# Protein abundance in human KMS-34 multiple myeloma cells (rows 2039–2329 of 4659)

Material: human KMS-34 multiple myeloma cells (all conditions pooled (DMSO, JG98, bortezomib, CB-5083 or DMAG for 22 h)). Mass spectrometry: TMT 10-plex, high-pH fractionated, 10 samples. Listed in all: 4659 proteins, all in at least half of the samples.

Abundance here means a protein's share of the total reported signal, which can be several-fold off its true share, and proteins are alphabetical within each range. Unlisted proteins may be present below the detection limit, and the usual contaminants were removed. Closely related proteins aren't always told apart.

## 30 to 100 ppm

| gene | protein |
| --- | --- |
| AAAS | Aladin |
| ABHD10 | Palmitoyl-protein thioesterase ABHD10, mitochondrial |
| ACAA1 | 3-ketoacyl-CoA thiolase, peroxisomal |
| ACAT2 | Acetyl-CoA acetyltransferase, cytosolic |
| ACOT13 | Acyl-coenzyme A thioesterase 13 |
| ACP2 | Lysosomal acid phosphatase |
| ACSM3 | Acyl-coenzyme A synthetase ACSM3, mitochondrial |
| ACY1 | Aminoacylase-1 |
| AHCYL2 | Adenosylhomocysteinase 3 |
| ALDH4A1 | Delta-1-pyrroline-5-carboxylate dehydrogenase, mitochondrial |
| ALG1 | Chitobiosyldiphosphodolichol beta-mannosyltransferase |
| ALKBH5 | RNA demethylase ALKBH5 |
| ANKHD1 | Ankyrin repeat and KH domain-containing protein 1 |
| APIP | Methylthioribulose-1-phosphate dehydratase |
| AQR | RNA helicase aquarius |
| ARGLU1 | Arginine and glutamate-rich protein 1 |
| ARHGAP30 | Rho GTPase-activating protein 30 |
| ATP6V0D1 | V-type proton ATPase subunit d 1 |
| ATP6V1H | V-type proton ATPase subunit H |
| ATRX | Transcriptional regulator ATRX |
| AUH | Methylglutaconyl-CoA hydratase, mitochondrial |
| AZGP1 | Zinc-alpha-2-glycoprotein |
| BAG2 | BAG family molecular chaperone regulator 2 |
| BRD2 | Bromodomain-containing protein 2 |
| BST2 | Bone marrow stromal antigen 2 |
| CCDC88A | Girdin |
| CCNT1 | Cyclin-T1 |
| CDYL | Chromodomain Y-like protein |
| CERT1 | Ceramide transfer protein |
| CHMP2A | Charged multivesicular body protein 2a |
| CHMP5 | Charged multivesicular body protein 5 |
| CIAO1 | Probable cytosolic iron-sulfur protein assembly protein CIAO1 |
| CIB1 | Calcium and integrin-binding protein 1 |
| CKAP2 | Cytoskeleton-associated protein 2 |
| CLASP1 | CLIP-associating protein 1 |
| CLCC1 | Chloride channel CLIC-like protein 1 |
| CLPTM1 | Putative lipid scramblase CLPTM1 |
| CMSS1 | Protein CMSS1 |
| CNOT3 | CCR4-NOT transcription complex subunit 3 |
| COG2 | Conserved oligomeric Golgi complex subunit 2 |
| COMT | Catechol O-methyltransferase |
| COQ8A | Atypical kinase COQ8A, mitochondrial |
| CPD | Carboxypeptidase D |
| CPSF1 | Cleavage and polyadenylation specificity factor subunit 1 |
| CYP51A1 | Lanosterol 14-alpha demethylase |
| DCAF1 | DDB1- and CUL4-associated factor 1 |
| DDX28 | Probable ATP-dependent RNA helicase DDX28 |
| DDX41 | Probable ATP-dependent RNA helicase DDX41 |
| DDX47 | Probable ATP-dependent RNA helicase DDX47 |
| DDX56 | Probable ATP-dependent RNA helicase DDX56 |
| DEF6 | Differentially expressed in FDCP 6 homolog |
| DESI1 | Desumoylating isopeptidase 1 |
| DHX38 | Pre-mRNA-splicing factor ATP-dependent RNA helicase PRP16 |
| DIABLO | Diablo IAP-binding mitochondrial protein |
| DMAP1 | DNA methyltransferase 1-associated protein 1 |
| DNAJB4 | DnaJ homolog subfamily B member 4 |
| DNAJC10 | DnaJ homolog subfamily C member 10 |
| DPY30 | Protein dpy-30 homolog |
| DSTN | Destrin |
| DYNC1LI2 | Cytoplasmic dynein 1 light intermediate chain 2 |
| DYNLL2 | Dynein light chain 2, cytoplasmic |
| DYNLRB1/DYNLRB2 | Dynein light chain roadblock-type 1 |
| ECSIT | Evolutionarily conserved signaling intermediate in Toll pathway, mitochondrial |
| EEFSEC | Selenocysteine-specific elongation factor |
| EFHD2 | EF-hand domain-containing protein D2 |
| EIF2AK3 | Eukaryotic translation initiation factor 2-alpha kinase 3 |
| EMG1 | Ribosomal RNA small subunit methyltransferase NEP1 |
| EP300 | Histone acetyltransferase p300 |
| EPS15 | Epidermal growth factor receptor substrate 15 |
| ERAP1 | Endoplasmic reticulum aminopeptidase 1 |
| ERLIN1 | Erlin-1 |
| EXOC7 | Exocyst complex component 7 |
| EXOSC6 | Exosome complex component MTR3 |
| FAF2 | FAS-associated factor 2 |
| FAM162A | Protein FAM162A |
| FAU | Ubiquitin-like FUBI-ribosomal protein eS30 fusion protein |
| FDX1 | Adrenodoxin, mitochondrial |
| FHL1 | Four and a half LIM domains protein 1 |
| FLAD1 | FAD synthase |
| FOXK1 | Forkhead box protein K1 |
| FXR2 | RNA-binding protein FXR2 |
| GAPVD1 | GTPase-activating protein and VPS9 domain-containing protein 1 |
| GBP1 | Guanylate-binding protein 1 |
| GDI1 | Rab GDP dissociation inhibitor alpha |
| GFER | FAD-linked sulfhydryl oxidase ALR |
| GGACT | Gamma-glutamylaminecyclotransferase |
| GLA | Alpha-galactosidase A |
| GLCCI1 | Glucocorticoid-induced transcript 1 protein |
| GMDS | GDP-mannose 4,6 dehydratase |
| GMPR2 | GMP reductase 2 |
| GTF2B | Transcription initiation factor IIB |
| GTF3C1 | General transcription factor 3C polypeptide 1 |
| GTF3C2 | General transcription factor 3C polypeptide 2 |
| HDHD2 | Haloacid dehalogenase-like hydrolase domain-containing protein 2 |
| HDHD5 | Haloacid dehalogenase-like hydrolase domain-containing 5 |
| HERPUD1 | Homocysteine-responsive endoplasmic reticulum-resident ubiquitin-like domain member 1 protein |
| HEXIM1 | Protein HEXIM1 |
| HIBCH | 3-hydroxyisobutyryl-CoA hydrolase, mitochondrial |
| HMGCL | Hydroxymethylglutaryl-CoA lyase, mitochondrial |
| HSD17B8 | (3R)-3-hydroxyacyl-CoA dehydrogenase |
| IDH3G | Isocitrate dehydrogenase [NAD] subunit gamma, mitochondrial |
| ILVBL | 2-hydroxyacyl-CoA lyase 2 |
| INCENP | Inner centromere protein |
| INPP5D | Phosphatidylinositol 3,4,5-trisphosphate 5-phosphatase 1 |
| IRF2BP2 | Interferon regulatory factor 2-binding protein 2 |
| IRGQ | Immunity-related GTPase family Q protein |
| ISOC2 | Isochorismatase domain-containing protein 2 |
| ITGB1 | Integrin beta-1 |
| KDM3B | Lysine-specific demethylase 3B |
| KIF23 | Kinesin-like protein KIF23 |
| KPNA4 | Importin subunit alpha-3 |
| LAMTOR5 | Ragulator complex protein LAMTOR5 |
| LRPAP1 | Alpha-2-macroglobulin receptor-associated protein |
| LSM12 | Protein LSM12 |
| LSM3 | U6 snRNA-associated Sm-like protein LSm3 |
| LSM4 | U6 snRNA-associated Sm-like protein LSm4 |
| LSM5 | U6 snRNA-associated Sm-like protein LSm5 |
| LUC7L | Putative RNA-binding protein Luc7-like 1 |
| MAD1L1 | Mitotic spindle assembly checkpoint protein MAD1 |
| MAP1S | Microtubule-associated protein 1S |
| MARK2 | Serine/threonine-protein kinase MARK2 |
| MARS2 | Methionine--tRNA ligase, mitochondrial |
| METTL16 | RNA N(6)-adenosine-methyltransferase METTL16 |
| MFN2 | Mitofusin-2 |
| MGAT1 | Alpha-1,3-mannosyl-glycoprotein 2-beta-N-acetylglucosaminyltransferase |
| MOGS | Mannosyl-oligosaccharide glucosidase |
| MPG | DNA-3-methyladenine glycosylase |
| MPHOSPH6 | M-phase phosphoprotein 6 |
| MRI1 | Methylthioribose-1-phosphate isomerase |
| MRM1 | rRNA methyltransferase 1, mitochondrial |
| MRM3 | rRNA methyltransferase 3, mitochondrial |
| MRPL2 | Large ribosomal subunit protein uL2m |
| MRPL37 | Large ribosomal subunit protein mL37 |
| MRPL39 | Large ribosomal subunit protein mL39 |
| MRPL44 | Large ribosomal subunit protein mL44 |
| MRPL49 | Large ribosomal subunit protein mL49 |
| MRPL58 | Large ribosomal subunit protein mL62 |
| MRPS15 | Small ribosomal subunit protein uS15m |
| MRPS18B | Small ribosomal subunit protein mS40 |
| MRPS2 | Small ribosomal subunit protein uS2m |
| MRPS28 | Small ribosomal subunit protein bS1m |
| MRPS6 | Small ribosomal subunit protein bS6m |
| MSRA | Mitochondrial peptide methionine sulfoxide reductase |
| MVD | Diphosphomevalonate decarboxylase |
| NAA25 | N-alpha-acetyltransferase 25, NatB auxiliary subunit |
| NAE1 | NEDD8-activating enzyme E1 regulatory subunit |
| NBN | Nibrin |
| NDRG1 | Protein NDRG1 |
| NDUFA12 | NADH dehydrogenase [ubiquinone] 1 alpha subcomplex subunit 12 |
| NDUFA13 | NADH dehydrogenase [ubiquinone] 1 alpha subcomplex subunit 13 |
| NDUFA7 | NADH dehydrogenase [ubiquinone] 1 alpha subcomplex subunit 7 |
| NFKB1 | Nuclear factor NF-kappa-B p105 subunit |
| NGDN | Neuroguidin |
| NIF3L1 | NIF3-like protein 1 |
| NIP7 | 60S ribosome subunit biogenesis protein NIP7 homolog |
| NMD3 | 60S ribosomal export protein NMD3 |
| NOC3L | Nucleolar complex protein 3 homolog |
| NOL8 | Nucleolar protein 8 |
| NOP9 | Nucleolar protein 9 |
| NR3C1 | Glucocorticoid receptor |
| NRDC | Nardilysin |
| NRF1 | Nuclear respiratory factor 1 |
| NUBP1 | Cytosolic Fe-S cluster assembly factor NUBP1 |
| NUP107 | Nuclear pore complex protein Nup107 |
| NUP160 | Nuclear pore complex protein Nup160 |
| NUP43 | Nucleoporin Nup43 |
| NUP88 | Nuclear pore complex protein Nup88 |
| PAAF1 | Proteasomal ATPase-associated factor 1 |
| PAK1IP1 | p21-activated protein kinase-interacting protein 1 |
| PBDC1 | Protein PBDC1 |
| PBK | Lymphokine-activated killer T-cell-originated protein kinase |
| PCLAF | PCNA-associated factor |
| PDCD10 | Programmed cell death protein 10 |
| PDF | Peptide deformylase, mitochondrial |
| PDHX | Pyruvate dehydrogenase protein X component, mitochondrial |
| PDK1 | [Pyruvate dehydrogenase (acetyl-transferring)] kinase isozyme 1, mitochondrial |
| PGM2 | Phosphopentomutase |
| PICALM | Phosphatidylinositol-binding clathrin assembly protein |
| PIGK | GPI-anchor transamidase |
| PIGT | GPI-anchor transamidase component PIGT |
| PIN4 | Peptidyl-prolyl cis-trans isomerase NIMA-interacting 4 |
| PIP4K2C | Phosphatidylinositol 5-phosphate 4-kinase type-2 gamma |
| PITPNC1 | Cytoplasmic phosphatidylinositol transfer protein 1 |
| PLA2G4A | Cytosolic phospholipase A2 |
| PLCH1 | 1-phosphatidylinositol 4,5-bisphosphate phosphodiesterase eta-1 |
| POFUT1 | GDP-fucose protein O-fucosyltransferase 1 |
| POLD2 | DNA polymerase delta subunit 2 |
| POLDIP3 | Polymerase delta-interacting protein 3 |
| POLR2D | DNA-directed RNA polymerase II subunit RPB4 |
| POLR2J/POLR2J3/POLR2J2 | DNA-directed RNA polymerase II subunit RPB11-a |
| POLR3B | DNA-directed RNA polymerase III subunit RPC2 |
| POU2F1 | POU domain, class 2, transcription factor 1 |
| PPM1A | Protein phosphatase 1A |
| PPM1B | Protein phosphatase 1B |
| PPME1 | Protein phosphatase methylesterase 1 |
| PPP1CB | Serine/threonine-protein phosphatase PP1-beta catalytic subunit |
| PPP1R2/PPP1R2B | Protein phosphatase inhibitor 2 |
| PPP6R1 | Serine/threonine-protein phosphatase 6 regulatory subunit 1 |
| PRPS2 | Ribose-phosphate pyrophosphokinase 2 |
| PRXL2A | Peroxiredoxin-like 2A |
| PSMB3 | Proteasome subunit beta type-3 |
| PSMD8 | 26S proteasome non-ATPase regulatory subunit 8 |
| PUM1 | Pumilio homolog 1 |
| QTRT1 | Queuine tRNA-ribosyltransferase catalytic subunit 1 |
| RAI14 | Ankycorbin |
| RANBP3 | Ran-binding protein 3 |
| RANBP9 | Ran-binding protein 9 |
| RB1CC1 | RB1-inducible coiled-coil protein 1 |
| RBBP4 | Histone-binding protein RBBP4 |
| RBM17 | Splicing factor 45 |
| RBM5 | RNA-binding protein 5 |
| RDH13 | Retinol dehydrogenase 13 |
| RFC1 | Replication factor C subunit 1 |
| RHOT2 | Mitochondrial Rho GTPase 2 |
| RIDA | 2-iminobutanoate/2-iminopropanoate deaminase |
| RNF113A | E3 ubiquitin-protein ligase RNF113A |
| RNF114 | E3 ubiquitin-protein ligase RNF114 |
| RPL38 | Large ribosomal subunit protein eL38 |
| RPRD1A | Regulation of nuclear pre-mRNA domain-containing protein 1A |
| RRP15 | RRP15-like protein |
| RUNX3 | Runt-related transcription factor 3 |
| S100A4 | Protein S100-A4 |
| SCARB2 | Lysosome membrane protein 2 |
| SCO1 | Protein SCO1 homolog, mitochondrial |
| SCPEP1 | Retinoid-inducible serine carboxypeptidase |
| SCYL1 | N-terminal kinase-like protein |
| SEC61B | Protein transport protein Sec61 subunit beta |
| SEC61G | Protein transport protein Sec61 subunit gamma |
| SELPLG | P-selectin glycoprotein ligand 1 |
| SEPHS1 | Selenide, water dikinase 1 |
| SEPTIN6 | Septin-6 |
| SKIC3 | Superkiller complex protein 3 |
| SLC44A1 | Choline transporter-like protein 1 |
| SLK | STE20-like serine/threonine-protein kinase |
| SMAD5 | Mothers against decapentaplegic homolog 5 |
| SMNDC1 | Survival of motor neuron-related-splicing factor 30 |
| SMS | Spermine synthase |
| SNRPE | Small nuclear ribonucleoprotein E |
| SPR | Sepiapterin reductase |
| SPTLC1 | Serine palmitoyltransferase 1 |
| SQSTM1 | Sequestosome-1 |
| SRA1 | Steroid receptor RNA activator 1 |
| STAG2 | Cohesin subunit SA-2 |
| STAT3 | Signal transducer and activator of transcription 3 |
| STX4 | Syntaxin-4 |
| SUMO3 | Small ubiquitin-related modifier 3 |
| SUPT4H1 | Transcription elongation factor SPT4 |
| SURF6 | Surfeit locus protein 6 |
| TBL3 | Transducin beta-like protein 3 |
| THOC1 | THO complex subunit 1 |
| THOC2 | THO complex subunit 2 |
| THOC3 | THO complex subunit 3 |
| THUMPD3 | tRNA (guanine(6)-N(2))-methyltransferase THUMP3 |
| TIA1 | Cytotoxic granule associated RNA binding protein TIA1 |
| TIGAR | Fructose-2,6-bisphosphatase TIGAR |
| TIMM8B | Mitochondrial import inner membrane translocase subunit Tim8 B |
| TK1 | Thymidine kinase, cytosolic |
| TMCO1 | Calcium load-activated calcium channel |
| TMSB15B/TMSB15A | Thymosin beta-15B |
| TMX1 | Thioredoxin-related transmembrane protein 1 |
| TRMT1L | tRNA (guanine(27)-N(2))-dimethyltransferase |
| TUBA1A | Tubulin alpha-1A chain |
| TWF1 | Twinfilin-1 |
| TYMS | Thymidylate synthase |
| UBE2J1 | Ubiquitin-conjugating enzyme E2 J1 |
| UBE2K | Ubiquitin-conjugating enzyme E2 K |
| UBE2S | Ubiquitin-conjugating enzyme E2 S |
| UBE2V1 | Ubiquitin-conjugating enzyme E2 variant 1 |
| UFM1 | Ubiquitin-fold modifier 1 |
| UPF3B | Regulator of nonsense transcripts 3B |
| USP47 | Ubiquitin carboxyl-terminal hydrolase 47 |
| VAMP8 | Vesicle-associated membrane protein 8 |
| VAV1 | Proto-oncogene vav |
| VPS51 | Vacuolar protein sorting-associated protein 51 homolog |
| WDR11 | WD repeat-containing protein 11 |
| WDR36 | WD repeat-containing protein 36 |
| WDR4 | tRNA (guanine-N(7)-)-methyltransferase non-catalytic subunit WDR4 |
| WDR43 | WD repeat-containing protein 43 |
| WDR5 | WD repeat-containing protein 5 |
| WDR74 | WD repeat-containing protein 74 |
| WDR75 | WD repeat-containing protein 75 |
| WIPF1 | WAS/WASL-interacting protein family member 1 |
| YBX3 | Y-box-binding protein 3 |
| ZC3H4 | Zinc finger CCCH domain-containing protein 4 |
| ZFAND5 | AN1-type zinc finger protein 5 |
| ZNF207 | BUB3-interacting and GLEBS motif-containing protein ZNF207 |
| ZNF22 | Zinc finger protein 22 |
| ZNF512 | Zinc finger protein 512 |
| ZNF598 | E3 ubiquitin-protein ligase ZNF598 |
| ZNF638 | Zinc finger protein 638 |
| ZNF706 | Zinc finger protein 706 |